## SAUSA300_2251 – Dehydrogenase family protein in Staphylococcus aureus

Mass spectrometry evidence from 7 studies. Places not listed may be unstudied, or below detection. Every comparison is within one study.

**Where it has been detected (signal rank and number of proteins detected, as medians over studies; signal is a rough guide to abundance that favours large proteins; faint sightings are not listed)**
- cultured cells [#260 of 1400 (7 studies, 87 to 520)]

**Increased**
- Staphylococcus aureus JE2 (MRSA) cultures grown on agar; growth on bovine serum vs growth on BHI: 3.8-fold (n=5)
- Staphylococcus aureus JE2 (MRSA) cultures grown on agar; growth in milk vs growth on BHI: 2.7-fold (n=5)

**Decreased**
- cells of Staphylococcus aureus USA300 LAC grown in TSB; 16 h vs 3 h of growth: 1.5-fold (n=4)
- secreted proteins from Staphylococcus aureus USA300 LAC cultures grown in TSB; 16 h vs 3 h of growth: 4.6-fold (n=4)